== Protein abundance in human MO3.13 oligodendrocyte cells treated with DMSO vehicle for 8 h [1-223 of 1343] ==

MO3.13 cells are a human hybrid line regarded as immature oligodendrocytes, the myelinating glia of the central nervous system. Here they received only DMSO, the vehicle for the second-generation antipsychotics quetiapine and risperidone, and were collected after 8 h to provide a baseline proteome.

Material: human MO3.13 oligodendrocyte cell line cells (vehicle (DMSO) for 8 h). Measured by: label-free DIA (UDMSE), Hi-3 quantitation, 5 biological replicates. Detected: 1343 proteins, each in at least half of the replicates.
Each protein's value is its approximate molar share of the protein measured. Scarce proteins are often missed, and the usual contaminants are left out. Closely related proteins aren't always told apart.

H4C1, Histone H4 — 3.7%
VIM/METTL18/TADA2B/…, Vimentin — 2.3%
ACTB/ACTG1/VPS13B/…, Actin, cytoplasmic 1 — 2%
LRRC59, Leucine-rich repeat-containing protein 59 — 1.3%
H2BC4/H2BC5/H2BC18/…, Histone H2B type 1-C/E/F/G/I — 1.3%
EEF1A1, Elongation factor 1-alpha 1 — 1.2%
HNRNPA2B1, Heterogeneous nuclear ribonucleoproteins A2/B1 — 1.1%
PPIA/PPIAL4C/PPIAL4G, Peptidyl-prolyl cis-trans isomerase A — 1.1%
HSP90B2P, Putative endoplasmin-like protein — 0.98%
SSRP1, FACT complex subunit SSRP1 — 0.92%
H2AC4/H2AC25/H2AC6, Histone H2A type 1-B/E — 0.89%
MDH2, Malate dehydrogenase, mitochondrial — 0.89%
PFN1, Profilin-1 — 0.84%
NPM1, Nucleophosmin — 0.84%
TUBB, Tubulin beta chain — 0.83%
ACTA1, Actin, alpha skeletal muscle — 0.75%
NONO, Non-POU domain-containing octamer-binding protein — 0.67%
FLNC, Filamin-C — 0.56%
HSPD1, 60 kDa heat shock protein, mitochondrial — 0.55%
NOP56, Nucleolar protein 56 — 0.54%
CANX, Calnexin — 0.52%
HSPA5, Endoplasmic reticulum chaperone BiP — 0.51%
HNRNPU, Heterogeneous nuclear ribonucleoprotein U — 0.49%
HNRNPK, Heterogeneous nuclear ribonucleoprotein K — 0.49%
HNRNPA1, Heterogeneous nuclear ribonucleoprotein A1 — 0.49%
SFPQ, Splicing factor, proline- and glutamine-rich — 0.49%
HSPA8, Heat shock cognate 71 kDa protein — 0.48%
MCM7, DNA replication licensing factor MCM7 — 0.48%
ATP5F1B, ATP synthase F(1) complex subunit beta, mitochondrial — 0.46%
HSPB1, Heat shock protein beta-1 — 0.43%
PKM, Pyruvate kinase PKM — 0.43%
GMFB/GMFG, Glia maturation factor beta — 0.42%
MAP2K1, Dual specificity mitogen-activated protein kinase kinase 1 — 0.41%
RAB7A, Ras-related protein Rab-7a — 0.4%
TRIM28, Transcription intermediary factor 1-beta — 0.4%
H3C15/H3-4/H3-5, Histone H3.2 — 0.4%
HSP90AB1, Heat shock protein HSP 90-beta — 0.38%
PPIB/PPIH, Peptidyl-prolyl cis-trans isomerase B — 0.38%
ENO1/SELENOV/LRP12, Alpha-enolase — 0.36%
ANXA6, Annexin A6 — 0.36%
PRPF19, Pre-mRNA-processing factor 19 — 0.36%
TUBB4B, Tubulin beta-4B chain — 0.35%
FUS, RNA-binding protein FUS — 0.35%
HNRNPM, Heterogeneous nuclear ribonucleoprotein M — 0.35%
EIF4A1, Eukaryotic initiation factor 4A-I — 0.35%
EEF1B2, Elongation factor 1-beta — 0.34%
KHDRBS1, KH domain-containing, RNA-binding, signal transduction-associated protein 1 — 0.34%
SPTBN1, Spectrin beta chain, non-erythrocytic 1 — 0.33%
PABPC1/PABPC4L, Polyadenylate-binding protein 1 — 0.32%
RPSA, Small ribosomal subunit protein uS2 — 0.32%
NPEPPS, Puromycin-sensitive aminopeptidase — 0.31%
POFUT1, GDP-fucose protein O-fucosyltransferase 1 — 0.31%
HSP90AA1, Heat shock protein HSP 90-alpha — 0.31%
EEF2, Elongation factor 2 — 0.31%
RPLP2, Large ribosomal subunit protein P2 — 0.31%
TAGLN2, Transgelin-2 — 0.3%
PSMA5, Proteasome subunit alpha type-5 — 0.3%
HNRNPDL, Heterogeneous nuclear ribonucleoprotein D-like — 0.29%
CS, Citrate synthase, mitochondrial — 0.29%
NME1, Nucleoside diphosphate kinase A — 0.28%
SRSF3, Serine/arginine-rich splicing factor 3 — 0.28%
P4HB, Protein disulfide-isomerase — 0.28%
KPNB1, Importin subunit beta-1 — 0.27%
CCT3, T-complex protein 1 subunit gamma — 0.27%
PSMD1, 26S proteasome non-ATPase regulatory subunit 1 — 0.26%
RPS24, Small ribosomal subunit protein eS24 — 0.26%
XRCC6, X-ray repair cross-complementing protein 6 — 0.26%
GAPDH, Glyceraldehyde-3-phosphate dehydrogenase — 0.26%
PRDX1, Peroxiredoxin-1 — 0.26%
NES, Nestin — 0.26%
RBBP4, Histone-binding protein RBBP4 — 0.26%
KHSRP, Far upstream element-binding protein 2 — 0.25%
RRM1, Ribonucleoside-diphosphate reductase large subunit — 0.25%
PHB2, Prohibitin-2 — 0.25%
ALDOA, Fructose-bisphosphate aldolase A — 0.24%
HSP90B1, Endoplasmin — 0.24%
HNRNPL, Heterogeneous nuclear ribonucleoprotein L — 0.24%
HMGB1/HMGB1P1, High mobility group protein B1 — 0.24%
PCNA, Proliferating cell nuclear antigen — 0.24%
DDX5, Probable ATP-dependent RNA helicase DDX5 — 0.24%
PRPF8, Pre-mRNA-processing-splicing factor 8 — 0.23%
MATR3, Matrin-3 — 0.23%
HNRNPD, Heterogeneous nuclear ribonucleoprotein D0 — 0.23%
TKT, Transketolase — 0.23%
H2AZ1/H2AZ2, Histone H2A.Z — 0.23%
SLC25A5, ADP/ATP translocase 2 — 0.23%
NCL, Nucleolin — 0.23%
RPL27A, Large ribosomal subunit protein uL15 — 0.23%
CSE1L, Exportin-2 — 0.23%
MAGED2, Melanoma-associated antigen D2 — 0.22%
IL1R1, Interleukin-1 receptor type 1 — 0.22%
EEF1G, Elongation factor 1-gamma — 0.22%
RPLP1, Large ribosomal subunit protein P1 — 0.22%
PDIA3, Protein disulfide-isomerase A3 — 0.22%
CALR, Calreticulin — 0.22%
PSMB1, Proteasome subunit beta type-1 — 0.22%
ANXA2, Annexin A2 — 0.21%
UHRF1, E3 ubiquitin-protein ligase UHRF1 — 0.21%
YWHAB, 14-3-3 protein beta/alpha — 0.21%
PRKDC/ZNF98/ZNF726/…, DNA-dependent protein kinase catalytic subunit — 0.21%
RPL23, Large ribosomal subunit protein uL14 — 0.21%
ILF3, Interleukin enhancer-binding factor 3 — 0.21%
GIPC3, PDZ domain-containing protein GIPC3 — 0.21%
RPS2, Small ribosomal subunit protein uS5 — 0.21%
RPL12, Large ribosomal subunit protein uL11 — 0.2%
RAN, GTP-binding nuclear protein Ran — 0.2%
HSPA1A/HSPA1B, Heat shock 70 kDa protein 1A — 0.2%
SERPINH1, Serpin H1 — 0.2%
HYOU1, Hypoxia up-regulated protein 1 — 0.2%
HNRNPC, Heterogeneous nuclear ribonucleoproteins C1/C2 — 0.19%
HNRNPA0, Heterogeneous nuclear ribonucleoprotein A0 — 0.19%
RPS8, Small ribosomal subunit protein eS8 — 0.19%
HNRNPH1, Heterogeneous nuclear ribonucleoprotein H — 0.19%
PSMD2, 26S proteasome non-ATPase regulatory subunit 2 — 0.19%
CALU, Calumenin — 0.19%
RACK1, Small ribosomal subunit protein RACK1 — 0.19%
RAB1B, Ras-related protein Rab-1B — 0.19%
VCP, Transitional endoplasmic reticulum ATPase — 0.19%
ACAT1, Acetyl-CoA acetyltransferase, mitochondrial — 0.19%
MYO16, Unconventional myosin-XVI — 0.18%
WDR1, WD repeat-containing protein 1 — 0.18%
TUFM, Elongation factor Tu, mitochondrial — 0.18%
RPL13, Large ribosomal subunit protein eL13 — 0.18%
TUBB6, Tubulin beta-6 chain — 0.18%
RPL24, Large ribosomal subunit protein eL24 — 0.18%
ACIN1, Apoptotic chromatin condensation inducer in the nucleus — 0.18%
ANXA1, Annexin A1 — 0.18%
EEF1A2, Elongation factor 1-alpha 2 — 0.18%
MYO9A, Unconventional myosin-IXa — 0.18%
PNMA5, Paraneoplastic antigen-like protein 5 — 0.18%
RPS6, Small ribosomal subunit protein eS6 — 0.17%
RSL1D1, Ribosomal L1 domain-containing protein 1 — 0.17%
DNAJA2, DnaJ homolog subfamily A member 2 — 0.17%
RPL22, Large ribosomal subunit protein eL22 — 0.17%
POGLUT3, Protein O-glucosyltransferase 3 — 0.17%
RPL27, Large ribosomal subunit protein eL27 — 0.17%
PGK1, Phosphoglycerate kinase 1 — 0.17%
DDX6, Probable ATP-dependent RNA helicase DDX6 — 0.17%
FUBP3, Far upstream element-binding protein 3 — 0.17%
TXNDC5, Thioredoxin domain-containing protein 5 — 0.17%
TPT1, Translationally-controlled tumor protein — 0.16%
SNRNP200, U5 small nuclear ribonucleoprotein 200 kDa helicase — 0.16%
OAT, Ornithine aminotransferase, mitochondrial — 0.16%
H3-3A, Histone H3.3 — 0.16%
RPS7, Small ribosomal subunit protein eS7 — 0.16%
ATP5F1A, ATP synthase F(1) complex subunit alpha, mitochondrial — 0.16%
MYH9, Myosin-9 — 0.16%
RPL18, Large ribosomal subunit protein eL18 — 0.16%
UBA1, Ubiquitin-like modifier-activating enzyme 1 — 0.16%
FLNA, Filamin-A — 0.16%
GANAB, Neutral alpha-glucosidase AB — 0.16%
TOP1, DNA topoisomerase 1 — 0.15%
SUGT1, Protein SGT1 homolog — 0.15%
RPS3, Small ribosomal subunit protein uS3 — 0.15%
TCP1, T-complex protein 1 subunit alpha — 0.15%
RPL4, Large ribosomal subunit protein uL4 — 0.15%
DDX17, Probable ATP-dependent RNA helicase DDX17 — 0.15%
ANXA5, Annexin A5 — 0.15%
RPL7, Large ribosomal subunit protein uL30 — 0.15%
SET, Protein SET — 0.15%
SAE1, SUMO-activating enzyme subunit 1 — 0.14%
NAP1L1, Nucleosome assembly protein 1-like 1 — 0.14%
POTEF, POTE ankyrin domain family member F — 0.14%
RPL14, Large ribosomal subunit protein eL14 — 0.14%
DDX21, Nucleolar RNA helicase 2 — 0.14%
SPEG, Striated muscle preferentially expressed protein kinase — 0.14%
ERP29, Endoplasmic reticulum resident protein 29 — 0.14%
CCT8, T-complex protein 1 subunit theta — 0.14%
PPP1CB, Serine/threonine-protein phosphatase PP1-beta catalytic subunit — 0.14%
CCT6A, T-complex protein 1 subunit zeta — 0.14%
RTN4, Reticulon-4 — 0.13%
PSMC1, 26S proteasome regulatory subunit 4 — 0.13%
PARP1, Poly [ADP-ribose] polymerase 1 — 0.13%
PDIA6, Protein disulfide-isomerase A6 — 0.13%
NME2/NME2P1, Nucleoside diphosphate kinase B — 0.13%
SYNCRIP, Heterogeneous nuclear ribonucleoprotein Q — 0.13%
RPL7A, Large ribosomal subunit protein eL8 — 0.13%
PARK7, Parkinson disease protein 7 — 0.13%
PCBP1, Poly(rC)-binding protein 1 — 0.13%
TUBB3, Tubulin beta-3 chain — 0.12%
RPS11, Small ribosomal subunit protein uS17 — 0.12%
HSPH1, Heat shock protein 105 kDa — 0.12%
HNRNPUL1, Heterogeneous nuclear ribonucleoprotein U-like protein 1 — 0.12%
RPL8, Large ribosomal subunit protein uL2 — 0.12%
ACLY, ATP-citrate synthase — 0.12%
ATAD3A, ATPase family AAA domain-containing protein 3A — 0.12%
ALYREF, THO complex subunit 4 — 0.12%
RPS25, Small ribosomal subunit protein eS25 — 0.12%
RPS13, Small ribosomal subunit protein uS15 — 0.12%
RCC2, Protein RCC2 — 0.12%
THRAP3, Thyroid hormone receptor-associated protein 3 — 0.12%
RAB13, Ras-related protein Rab-13 — 0.12%
YARS1, Tyrosine--tRNA ligase, cytoplasmic — 0.12%
HDLBP, Vigilin — 0.12%
XRCC5, X-ray repair cross-complementing protein 5 — 0.12%
RPL10A, Large ribosomal subunit protein uL1 — 0.12%
NCKAP5, Nck-associated protein 5 — 0.12%
COPA, Coatomer subunit alpha — 0.12%
RPL5, Large ribosomal subunit protein uL18 — 0.12%
HSPE1, 10 kDa heat shock protein, mitochondrial — 0.12%
COPB1, Coatomer subunit beta — 0.12%
C1QBP, Complement component 1 Q subcomponent-binding protein, mitochondrial — 0.12%
EEF1D, Elongation factor 1-delta — 0.12%
KPNA2, Importin subunit alpha-1 — 0.12%
NGFR, Tumor necrosis factor receptor superfamily member 16 — 0.12%
RPL11, Large ribosomal subunit protein uL5 — 0.12%
LYAR, Cell growth-regulating nucleolar protein — 0.12%
AHCY/AHCYL2, Adenosylhomocysteinase — 0.12%
SNRPD1, Small nuclear ribonucleoprotein Sm D1 — 0.11%
STIP1, Stress-induced-phosphoprotein 1 — 0.11%
TUBB2B/TUBB2A, Tubulin beta-2B chain — 0.11%
ATXN2L, Ataxin-2-like protein — 0.11%
CCT7/GLDC/ABL2/…, T-complex protein 1 subunit eta — 0.11%
PAICS, Bifunctional phosphoribosylaminoimidazole carboxylase/phosphoribosylaminoimidazole succinocarboxamide synthetase — 0.11%
SRSF7, Serine/arginine-rich splicing factor 7 — 0.11%
DDX51, ATP-dependent RNA helicase DDX51 — 0.11%
PDIA4, Protein disulfide-isomerase A4 — 0.11%
SF3B3, Splicing factor 3B subunit 3 — 0.11%
CHD7, Chromodomain-helicase-DNA-binding protein 7 — 0.11%
MANF, Mesencephalic astrocyte-derived neurotrophic factor — 0.11%
RPN1, Dolichyl-diphosphooligosaccharide--protein glycosyltransferase subunit 1 — 0.11%
MYH10, Myosin-10 — 0.11%
CFL1, Cofilin-1 — 0.11%, detected in 4 of 5

Histones, vimentin and cytoplasmic actin dominate, followed by chaperones, elongation factors and hnRNPs typical of proliferating cultured cells. Skeletal muscle actin (ACTA1) and filamin-C are detected, consistent with the rhabdomyosarcoma origin of one parent of this hybrid line. The five replicates include repeat runs of the same cultures: the study grew three biological replicates and analysed each in technical duplicate.